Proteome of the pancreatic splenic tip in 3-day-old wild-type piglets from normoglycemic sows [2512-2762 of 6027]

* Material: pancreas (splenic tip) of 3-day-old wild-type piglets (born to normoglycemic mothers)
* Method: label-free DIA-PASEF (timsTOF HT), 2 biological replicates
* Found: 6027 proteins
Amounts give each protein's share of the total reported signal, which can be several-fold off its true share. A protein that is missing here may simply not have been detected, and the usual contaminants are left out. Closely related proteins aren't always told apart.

Transmembrane protein 11 (TMEM11): 43 ppm; Cingulin like 1 (CGNL1): 43 ppm; Mitochondrial import inner membrane translocase subunit (TIMM8B): 43 ppm; Conserved oligomeric Golgi complex subunit 3 (COG3): 43 ppm; H/ACA ribonucleoprotein complex subunit (GAR1): 43 ppm; NADH dehydrogenase [ubiquinone] 1 alpha subcomplex subunit 8 (NDUFA8): 43 ppm; RAB, member RAS onco family like 6 (RABL6): 43 ppm; Guanine nucleotide-binding protein G(i) subunit alpha-1 (GNAI1): 43 ppm; PPFIA binding protein 1 (PPFIBP1): 43 ppm; Prolyl 3-hydroxylase 1 (P3H1): 43 ppm; Phosphatidylinositol 4-kinase type 2 (PI4K2A): 43 ppm; von Willebrand factor (VWF): 43 ppm; H/ACA ribonucleoprotein complex subunit 2 (NHP2): 43 ppm; Ceramide transfer protein (CERT1): 43 ppm; 3-ketoacyl-CoA thiolase, peroxisomal isoform X1 (ACAA1): 43 ppm; Cleavage stimulation factor subunit 2 tau variant (CSTF2T): 43 ppm; Cytoplasmic linker associated protein 2 (CLASP2): 43 ppm; Cullin associated and neddylation dissociated 2 (putative) (CAND2): 43 ppm; Nuclear transcription factor Y subunit gamma (NFYC): 43 ppm; Trafficking protein particle complex subunit 3 (TRAPPC3): 43 ppm; Pre-mRNA-splicing factor 38A (PRPF38A): 43 ppm; WD repeat-containing protein 70 (WDR70): 43 ppm; Splicing regulatory glutamic acid and lysine rich protein 1 (SREK1): 43 ppm; Mitochondrial inner membrane protein OXA1L (OXA1L): 43 ppm; Mitochondrial ribosomal protein S27 (MRPS27): 43 ppm; Nucleoporin 155 (NUP155): 43 ppm; DNA polymerase delta subunit 3 (POLD3): 43 ppm; Programmed cell death 11 (PDCD11): 43 ppm; Nonsense-mediated mRNA decay factor SMG8 (LOC110258923): 43 ppm.
Bifunctional coenzyme A synthase (COASY): 43 ppm; Chromosome 12 C17orf49 homolog (C12H17orf49): 43 ppm; Niban apoptosis regulator 1 (NIBAN1): 43 ppm; CCR4-NOT transcription complex subunit 9 (CNOT9): 43 ppm; Mitochondrial 2-oxoglutarate/malate carrier protein (SLC25A11): 43 ppm; CCHC-type zinc finger nucleic acid binding protein (CNBP): 43 ppm; Collagen type III alpha 1 chain (COL3A1): 43 ppm; UEV domain-containing protein (A0A5G2QN35): 43 ppm; Alpha-L-fucosidase (FUCA1): 43 ppm; Phospholipase B-like (PLBD2): 43 ppm; RAB3 GTPase activating non-catalytic protein subunit 2 (RAB3GAP2): 42 ppm; long-chain-fatty-acid--CoA ligase (SLC27A4): 42 ppm; Signal recognition particle 19 kDa protein (SRP19): 42 ppm; Ubiquitin carboxyl-terminal hydrolase (USP10): 42 ppm; TBC1 domain family member 4 (TBC1D4): 42 ppm; Methylated-DNA--protein-cysteine methyltransferase (MGMT): 42 ppm; RNA polymerase II subunit A C-terminal domain phosphatase SSU72 (SSU72): 42 ppm; Microtubule-associated protein (MAPT): 42 ppm; Occludin (OCLN): 42 ppm; Jumping translocation breakpoint (JTB): 42 ppm; Magnesium dependent phosphatase 1 (MDP1): 42 ppm; Pitrilysin metalloproteinase 1 (PITRM1): 42 ppm; Centrin 2 (CETN2): 42 ppm; VPS37B subunit of ESCRT-I (VPS37B): 42 ppm; Transducin beta like 3 (TBL3): 42 ppm; Ras-related protein Rab-13 (RAB13): 42 ppm; Syntaxin 17 (STX17): 42 ppm; Sodium/potassium-transporting ATPase subunit beta (ATP1B3): 42 ppm; Leucine rich repeat and sterile alpha motif containing 1 (LRSAM1): 42 ppm.
ER membrane protein complex subunit 2 (EMC2): 42 ppm; Large ribosomal subunit protein mL43 (MRPL43): 42 ppm; non-specific serine/threonine protein kinase (NEK9): 42 ppm; choline-phosphate cytidylyltransferase (PCYT1A): 42 ppm; Adaptor-related protein complex 3, sigma 2 subunit (AP3S2): 42 ppm; Protein BUD31 homolog (BUD31): 42 ppm; Collagen type XV alpha 1 chain (COL15A1): 42 ppm; Chloride channel CLIC-like protein 1 (CLCC1): 42 ppm; Cyclin dependent kinase 11 (CDK11): 42 ppm; Cadherin 3 (CDH3): 42 ppm; IgG receptor FcRn large subunit p51 (FCGRT): 42 ppm; Endoplasmic reticulum-Golgi intermediate compartment protein (ERGIC3): 42 ppm; Zinc finger CCHC domain-containing protein 8 (ZCCHC8): 42 ppm; 39S ribosomal protein S30, mitochondrial (MRPS30): 42 ppm; Cytochrome P450 2J2 (CYP2J93): 42 ppm; tRNA (guanine(26)-N(2))-dimethyltransferase (TRMT1): 42 ppm; HDGF like 3 (HDGFL3): 42 ppm; Calcium load-activated calcium channel (TMCO1): 42 ppm; Forkhead box K1 (FOXK1): 42 ppm; Ribulose-phosphate 3-epimerase (RPE): 42 ppm; TP53 regulated inhibitor of apoptosis 1 (TRIAP1): 42 ppm; Collagen type XII alpha 1 chain (COL12A1): 42 ppm; Protein YIPF3 (YIPF3): 42 ppm; Procollagen-lysine,2-oxoglutarate 5-dioxygenase 1 (PLOD1): 41 ppm; BAR/IMD domain containing adaptor protein 2 like 1 (BAIAP2L1): 41 ppm; Protein CUSTOS (C14H12orf43): 41 ppm; UDP-N-acetylglucosamine--peptide N-acetylglucosaminyltransferase 110 kDa subunit (OGT): 41 ppm; Nestin (NES): 41 ppm; RNA polymerase II-associated factor 1 homolog (PAF1): 41 ppm.
Protein archease (ZBTB8OS): 41 ppm; DNA ligase (LIG3): 41 ppm; Chromatin target of PRMT1 (CHTOP): 41 ppm; Bet1 golgi vesicular membrane trafficking protein (BET1): 41 ppm; Peroxisomal membrane protein PEX14 (PEX14): 41 ppm; ATP-dependent 6-phosphofructokinase, muscle type (PFKM): 41 ppm; Uncharacterized protein (LRRFIP1): 41 ppm; Calpain-2 catalytic subunit (CAPN2): 41 ppm; Nucleophosmin/nucleoplasmin 3 (NPM3): 41 ppm; Small ribosomal subunit protein mS33 (MRPS33): 41 ppm; peptidylprolyl isomerase (FKBP10): 41 ppm; Malonyl-CoA decarboxylase (MLYCD): 41 ppm; Selenocysteine lyase (SCLY): 41 ppm; BTB domain-containing protein (KCTD14): 41 ppm; 3'-phosphoadenosine 5'-phosphosulfate synthase 2 (PAPSS2): 41 ppm; 28S ribosomal protein S9, mitochondrial (MRPS9): 41 ppm; SPRY domain containing 4 (SPRYD4): 41 ppm; Methylcrotonyl-CoA carboxylase subunit 1 (MCCC1): 41 ppm; Mitochondrial chaperone BCS1 (BCS1L): 41 ppm; Ribosome assembly factor mrt4 (MRTO4): 41 ppm; Protein phosphatase 2 regulatory subunit B'gamma (PPP2R5C): 41 ppm; DnaJ heat shock protein family (Hsp40) member C13 (DNAJC13): 41 ppm; TGF-beta activated kinase 1 (MAP3K7) binding protein 1 (TAB1): 41 ppm; Transcription factor GATA-4 (GATA4): 41 ppm; Histamine N-methyltransferase (HNMT): 40 ppm; Malic enzyme (ME2): 40 ppm; Abhydrolase domain containing 10, depalmitoylase (ABHD10): 40 ppm; RELA proto-oncogene, NF-kB subunit (RELA): 40 ppm; Multivesicular body subunit 12A (MVB12A): 40 ppm.
NudC domain containing 2 (NUDCD2): 40 ppm; Symplekin scaffold protein (SYMPK): 40 ppm; ferroxidase (CP): 40 ppm; Solute carrier family 17 member 5 (SLC17A5): 40 ppm; U3 small nucleolar ribonucleoprotein protein MPP10 (MPHOSPH10): 40 ppm; ELKS/RAB6-interacting/CAST family member 1 (ERC1): 40 ppm; Periplakin (PPL): 40 ppm; Geranylgeranyl transferase type-2 subunit alpha (RABGGTA): 40 ppm; Kelch domain containing 4 (KLHDC4): 40 ppm; Serine/threonine-protein phosphatase (PPP4C): 40 ppm; Ubiquitin conjugation factor E4 (UBE4B): 40 ppm; Nuclear cap-binding protein subunit 2 (NCBP2): 40 ppm; Recombination signal binding protein for immunoglobulin kappa J region like (RBPJL): 40 ppm; Target of myb1 membrane trafficking protein (TOM1): 40 ppm; RAB9A, member RAS onco family (RAB9A): 40 ppm; DDB1 and CUL4 associated factor 7 (DCAF7): 40 ppm; PRA1 family protein 3 (ARL6IP5): 40 ppm; Monoglyceride lipase (MGLL): 40 ppm; GTPase activating protein and VPS9 domains 1 (GAPVD1): 40 ppm; Cytochrome c oxidase assembly factor 6 (COA6): 40 ppm; RAB GTPase activating protein 1 (RABGAP1): 40 ppm; U1 small nuclear ribonucleoprotein A (SNRPA): 40 ppm; Glycogen debranching enzyme (AGL): 40 ppm; Protein farnesyltransferase subunit beta (FNTB): 40 ppm; Oxysterol-binding protein (OSBPL7): 40 ppm; Vacuolar ATPase assembly factor VMA21 (VMA21): 40 ppm; BolA family member 1 (BOLA1): 40 ppm; Golgi associated PDZ and coiled-coil motif containing (GOPC): 40 ppm; Large ribosomal subunit protein uL29m (MRPL47): 40 ppm.
AP-1 complex subunit mu-1 (AP1M1): 40 ppm; RNA binding motif protein 12 (RBM12): 40 ppm; Nucleoporin 88 (NUP88): 40 ppm; Tetratricopeptide repeat domain 5 (TTC5): 39 ppm; Transmembrane protein 41B (TMEM41B): 39 ppm; Protein O-glucosyltransferase 2 (POGLUT2): 39 ppm; Tyrosine-protein phosphatase non-receptor type (PTPN1): 39 ppm; Nucleoporin NUP53 (NUP35): 39 ppm; Deoxynucleoside triphosphate triphosphohydrolase SAMHD1 (SAMHD1): 39 ppm; cathepsin X (CTSZ): 39 ppm; Endoribonuclease LACTB2 (LACTB2): 39 ppm; Nucleoporin 50 (NUP50): 39 ppm; RNA binding motif protein 26 (RBM26): 39 ppm; Scribble planar cell polarity protein (SCRIB): 39 ppm; Protein tweety homolog (TTYH2): 39 ppm; Pyruvate dehydrogenase acetyl-transferring-phosphatase 2, mitochondrial (PDP2): 39 ppm; Methylmalonyl-CoA mutase, mitochondrial (MMUT): 39 ppm; SPARC (SPARC): 39 ppm; Epoxide hydrolase 2 (EPHX2): 39 ppm; Protein tyrosine kinase 7 (inactive) (PTK7): 39 ppm; Inhibitor of carbonic anhydrase (INHCA): 39 ppm; Tetraspanin-31 (TSPAN31): 39 ppm; Rho guanine nucleotide exchange factor 10 like (ARHGEF10L): 39 ppm; Ectonucleotide pyrophosphatase/phosphodiesterase 1 (ENPP1): 39 ppm; 3-ketoacyl-CoA thiolase, mitochondrial (ACAA2): 39 ppm; Torsin 1A interacting protein 2 (TOR1AIP2): 39 ppm; Complexin-2 (CPLX2): 39 ppm; SWI/SNF related, matrix associated, actin dependent regulator of chromatin subfamily c member 1 (SMARCC1): 39 ppm; Exosome component 1 (EXOSC1): 39 ppm.
Mannose-P-dolichol utilization defect 1 protein (MPDU1): 39 ppm; BRCA2 and CDKN1A-interacting protein (BCCIP): 39 ppm; RAD50 double strand break repair protein (RAD50): 39 ppm; Tyrosine-protein kinase receptor (INSR): 39 ppm; tryptophan--tRNA ligase (WARS2): 39 ppm; Glycolipid transfer protein (GLTP): 39 ppm; Dynactin subunit 3 (DCTN3): 39 ppm; Family with sequence similarity 169 member A (FAM169A): 39 ppm; Myosin light chain kinase, smooth muscle (MYLK): 39 ppm; Zinc phosphodiesterase ELAC protein 2 (ELAC2): 38 ppm; AMP deaminase (AMPD2): 38 ppm; Serine/threonine-protein kinase mTOR (MTOR): 38 ppm; Nuclear factor 1 (NFIA): 38 ppm; Haloacid dehalogenase like hydrolase domain containing 5 (HDHD5): 38 ppm; Protein phosphatase 1 regulatory subunit (PPP1R12A): 38 ppm; TIA1 cytotoxic granule associated RNA binding protein (TIA1): 38 ppm; Rho guanine nucleotide exchange factor 1 (ARHGEF1): 38 ppm; Replication factor C subunit 3 (RFC3): 38 ppm; LIM zinc-binding domain-containing protein (LOC110258364): 38 ppm; NAD-dependent protein deacetylase sirtuin-2 (SIRT2): 38 ppm; L-aminoadipate-semialdehyde dehydrogenase-phosphopantetheinyl transferase (AASDHPPT): 38 ppm; E2 ubiquitin-conjugating enzyme (UBE2H): 38 ppm; Diacylglycerol kinase alpha (DGKA): 38 ppm; Trafficking protein particle complex subunit 2 (TRAPPC2): 38 ppm; Glutaredoxin 5 (GLRX5): 38 ppm; Ras-related protein Rab-4 (RAB4A): 38 ppm; Integrator complex subunit 11 (INTS11): 38 ppm; Putative hydrolase RBBP9 (RBBP9): 38 ppm; DDB1 and CUL4 associated factor 8 (DCAF8): 38 ppm.
Conserved oligomeric Golgi complex subunit 8 (COG8): 38 ppm; Methylenetetrahydrofolate reductase (MTHFR): 38 ppm; ER membrane protein complex subunit 3 (EMC3): 38 ppm; Golgin A4 (GOLGA4): 38 ppm; Apolipoprotein E (APOE): 38 ppm; Peptidase inhibitor 16 (PI16): 38 ppm; Beta/gamma crystallin domain-containing protein 1 isoform X1 (CRYBG1): 38 ppm; Galectin-3-binding protein (LGALS3BP): 38 ppm; Beta-glucuronidase (GUSB): 38 ppm; DNA-directed RNA polymerases I, II, and III subunit RPABC3 (POLR2H): 38 ppm; Chromosome 6 C19orf12 homolog (C6H19orf12): 38 ppm; Ras responsive element binding protein 1 (RREB1): 38 ppm; Small ribosomal subunit protein mS25 (MRPS25): 38 ppm; Ubiquinone biosynthesis monooxygenase COQ6, mitochondrial (COQ6): 38 ppm; Pumilio homolog 1 (PUM1): 38 ppm; Cilia- and flagella-associated protein 20 (CFAP20): 38 ppm; WD repeat-containing protein 18 (WDR18): 38 ppm; Ubiquitin-conjugating enzyme E2 Z (UBE2Z): 38 ppm; Large ribosomal subunit protein uL11m (MRPL11): 38 ppm; dipeptidyl-peptidase IV (DPP9): 38 ppm; Laminin subunit alpha 2 (LAMA2): 38 ppm; Transmembrane and ubiquitin-like domain-containing protein 1 (TMUB1): 38 ppm; Exocyst complex component Sec8 (EXOC4): 38 ppm; PDS5 cohesin associated factor B (PDS5B): 38 ppm; AP complex subunit sigma (AP2S1): 38 ppm; THO complex 6 (THOC6): 38 ppm; Calcineurin B homologous protein 1 (CHP1): 38 ppm; TBC1 domain family member 24 (TBC1D24): 38 ppm; Ecm29 proteasome adaptor and scaffold (ECPAS): 38 ppm.
Serine/threonine-protein kinase WNK1 (WNK1): 38 ppm; Large ribosomal subunit protein mL50 (MRPL50): 37 ppm; Charged multivesicular body protein 2a (CHMP2A): 37 ppm; CDGSH iron sulfur domain 3 (CISD3): 37 ppm; Guanine nucleotide-binding protein-like 3 (GNL3): 37 ppm; Rho GTPase-activating protein 35 (ARHGAP35): 37 ppm; Ribosomal RNA processing 12 homolog (RRP12): 37 ppm; NADPH oxidase activator 1 (NOXA1): 37 ppm; PAK1 interacting protein 1 (PAK1IP1): 37 ppm; Nck-associated protein 1 (NCKAP1): 37 ppm; Histone deacetylase 1 (HDAC1): 37 ppm; TBC1 domain family member 23 (TBC1D23): 37 ppm; MOB-like protein phocein (MOBKL3): 37 ppm; Cyclin dependent kinase 1 (CDK1): 37 ppm; CDKN2A interacting protein (CDKN2AIP): 37 ppm; Eukaryotic translation initiation factor 4E binding protein 1 (EIF4EBP1): 37 ppm; DNA mismatch repair protein (MSH6): 37 ppm; Neuroplastin (NPTN): 37 ppm; Phosphoglucomutase 5 (PGM5): 37 ppm.